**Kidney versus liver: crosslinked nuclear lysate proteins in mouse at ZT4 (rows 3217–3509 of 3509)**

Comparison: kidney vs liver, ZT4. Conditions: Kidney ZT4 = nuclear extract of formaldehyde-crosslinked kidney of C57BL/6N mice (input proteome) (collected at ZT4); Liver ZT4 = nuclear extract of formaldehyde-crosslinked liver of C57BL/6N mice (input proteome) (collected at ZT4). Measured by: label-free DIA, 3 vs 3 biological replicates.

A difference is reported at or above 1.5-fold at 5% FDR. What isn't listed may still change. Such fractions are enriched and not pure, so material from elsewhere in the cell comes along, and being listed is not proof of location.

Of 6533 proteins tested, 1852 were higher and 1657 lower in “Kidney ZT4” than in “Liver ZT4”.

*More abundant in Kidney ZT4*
Hypk: 1.6x; 5730455P16Rik: 1.6x; Prr3: 1.6x; QNG1: 1.6x; Nubp2: 1.6x; Slc4a1: 1.6x; Pgp: 1.6x; Ppp1r18: 1.6x; Gm49416: 1.6x; Ppp1r21: 1.6x; Rufy1: 1.6x; Stx4: 1.6x; Rchy1: 1.6x; Prrc2b: 1.6x; Mapk1: 1.6x; Hnrnpdl: 1.6x; Dctn4: 1.6x; Cfl1: 1.6x; Azi2: 1.6x; Lipe: 1.6x; Mrps16: 1.6x; Cpd: 1.6x; Bcar1: 1.6x; Trappc9: 1.6x; Coq5: 1.6x; Vta1: 1.6x; Gclm: 1.6x; Prcp: 1.6x.
Arpc5l: 1.6x; Vim: 1.6x; Eral1: 1.6x; Eif4g3: 1.6x; Sowahc: 1.6x; Nagk: 1.6x; Mypn: 1.6x; Map3k5: 1.6x; Oard1: 1.6x; Efhd2: 1.6x; Srpk1: 1.6x; Zfpl1: 1.6x; Mrps31: 1.6x; Pycr3: 1.6x; Cnksr3: 1.6x; Acbd3: 1.6x; Trmt5: 1.6x; Rnf2: 1.6x; Rere: 1.6x; Tbcc: 1.6x; Hnrnph2: 1.6x; Heatr5b: 1.6x; Vps26c: 1.6x; Ccdc141: 1.6x; Acot13: 1.6x; Cox7b: 1.6x; Pcnp: 1.6x; Mrps18c: 1.6x.
Atp5po: 1.6x; Polr2d: 1.6x; Magoh/Magohb: 1.6x; Snapin: 1.6x; Vezf1: 1.6x; Ywhah: 1.6x; Septin11: 1.6x; Fcho2: 1.6x; Galnt2: 1.6x; Nhej1: 1.6x; Mettl26: 1.6x; Slc12a4: 1.6x; Gpalpp1: 1.6x; Tsen34: 1.6x; Vti1b: 1.6x; Ecsit: 1.6x; Bphl: 1.6x; Chmp3: 1.6x; Mb21d2: 1.6x; Mrps33: 1.6x; Atp5pb: 1.6x; Gopc: 1.6x; Terf2: 1.6x; Inip: 1.6x; Abhd14b: 1.6x; Cops8: 1.6x; Ero1a: 1.6x; Ran: 1.6x.
Spr: 1.6x; Fabp7: 1.6x; Bmpr2: 1.6x; Dctn1: 1.6x; Sdhd: 1.6x; Anks1a: 1.6x; Mrpl24: 1.6x; Zranb2: 1.6x; Washc1: 1.6x; Hrg: 1.6x; Sgta: 1.6x; Acad10: 1.6x; Commd7: 1.6x; Golga4: 1.6x; Nubp1: 1.6x; Hgs: 1.6x; Fh: 1.6x; Nup62: 1.6x; Ethe1: 1.6x; Tbcb: 1.6x; Exoc3: 1.6x; Sorbs1: 1.6x; Ppp1r2: 1.6x; Rars2: 1.6x; Tmed7: 1.6x; Strn3: 1.6x; Rabgap1l: 1.6x; Hars2: 1.6x.
Rnaseh2c: 1.5x; Tollip: 1.5x; Tnxb: 1.5x; Tubb2a: 1.5x; Tubb5: 1.5x; Actr10: 1.5x; Mtif3: 1.5x; Ugt3a1: 1.5x; Gsk3b: 1.5x; Atxn1l: 1.5x; Dapk3: 1.5x; Anapc2: 1.5x; Sp3: 1.5x; Rfk: 1.5x; Dync1i2: 1.5x; Stk25: 1.5x; Ndufs7: 1.5x; Map1s: 1.5x; Hexb: 1.5x; Cert1: 1.5x; Cfh: 1.5x; Gstm2: 1.5x; Dync1li2: 1.5x; Sh2d4b: 1.5x; Tex264: 1.5x; Metap2: 1.5x; Mecr: 1.5x; Skic8: 1.5x.
Glrx: 1.5x; Cbll1: 1.5x; Ndufs6: 1.5x; Stxbp2: 1.5x; Clybl: 1.5x; Prune1: 1.5x; Phax: 1.5x; Htra2: 1.5x; Q3TQI7 (Splicing factor C9orf78 homolog): 1.5x; Washc2: 1.5x; Cap1: 1.5x; Ppif: 1.5x; RTRAF: 1.5x; Trappc3: 1.5x; Huwe1: 1.5x; Ppil3: 1.5x; Dennd1a: 1.5x; Cfl2: 1.5x; Naxd: 1.5x; Csnk2b: 1.5x; Ndufv1: 1.5x; C4b: 1.5x; Znf787: 1.5x; Stard5: 1.5x; Nampt: 1.5x; Tln2: 1.5x; Ikbkg: 1.5x; Lasp1: 1.5x.
Reps2: 1.5x; Rbpms: 1.5x; Gimap5: 1.5x.

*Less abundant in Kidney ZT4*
Eif5: 1.6x; Ktn1: 1.6x; Kpna3: 1.6x; Cct6a: 1.6x; Cdk13: 1.6x; Nup107: 1.6x; Ngp: 1.6x; Cdv3: 1.6x; Eml4: 1.6x; Tsr1: 1.6x; Ube4a: 1.6x; Ascc1: 1.6x; Rnmt: 1.6x; Os9: 1.6x; Mfn2: 1.6x; Rnf31: 1.6x; Tma7: 1.6x; Supt6h: 1.6x; Dennd2b: 1.6x; Rgl2: 1.6x; Ddx19a: 1.6x; Rnf149: 1.6x; Prkaa2: 1.6x; Cog8: 1.6x; Rnf40: 1.6x; Znfx1: 1.6x; Vmp1: 1.6x; Kpna4: 1.6x; Cnot11: 1.6x; Prdx1: 1.6x.
Lrpprc: 1.6x; Ddx50: 1.6x; Echdc1: 1.6x; Afdn: 1.6x; Rps19: 1.6x; Atg16l1: 1.6x; Mtm1: 1.6x; Dhx30: 1.6x; Mvp: 1.6x; Fryl: 1.6x; Wdr82: 1.6x; Tm9sf4: 1.6x; Psmd1: 1.6x; Nfkb1: 1.6x; Gpkow: 1.6x; Depdc7: 1.6x; Naglu: 1.6x; Gbp7: 1.6x; Xpo7: 1.6x; Zscan26: 1.6x; Scarb2: 1.6x; Pabpc1: 1.6x; Dhdh: 1.6x; Psmd5: 1.6x; Nmt1: 1.6x; Dbr1: 1.6x; N4bp2l2: 1.6x; FAM120A: 1.6x; Pcyox1: 1.6x; Tars2: 1.6x.
Ppid: 1.6x; Pelo: 1.6x; Ppib: 1.6x; Cpeb2: 1.6x; Usp10: 1.6x; Riox2: 1.6x; Pip4k2a: 1.5x; Rpl30: 1.5x; Tbl1xr1: 1.5x; Acp1: 1.5x; Arcn1: 1.5x; Srrm1: 1.5x; Rrp9: 1.5x; Nup205: 1.5x; Mcmbp: 1.5x; Rbp1: 1.5x; Gstk1: 1.5x; Tnpo1: 1.5x; Znf592: 1.5x; Rcc2: 1.5x; Etf1: 1.5x; Nomo1: 1.5x; Ctnnb1: 1.5x; Lyar: 1.5x; Maco1: 1.5x; Psmc1: 1.5x; Suox: 1.5x; U2af2: 1.5x; Znf219: 1.5x; Xpot: 1.5x.
Taf6: 1.5x; Hebp1: 1.5x; Jund: 1.5x; Tmx1: 1.5x; Nop53: 1.5x; Polg2: 1.5x; Gphn: 1.5x; Hdhd5: 1.5x; Q922M7 (Ashwin): 1.5x; Sel1l: 1.5x; Dnmt1: 1.5x; Dhrs7b: 1.5x; Scfd2: 1.5x; Pcna: 1.5x; Svil: 1.5x; Rps7: 1.5x; Nfrkb: 1.5x; Ufd1: 1.5x; Faf2: 1.5x; Cybc1: 1.5x; Rpl34: 1.5x; Mrpl37: 1.5x; Denr: 1.5x; Pygm: 1.5x; Nsd3: 1.5x; Mpv17: 1.5x; Pnn: 1.5x; Cdc42bpb: 1.5x; Ubr4: 1.5x; Tcp1: 1.5x.
Uso1: 1.5x; Cog5: 1.5x.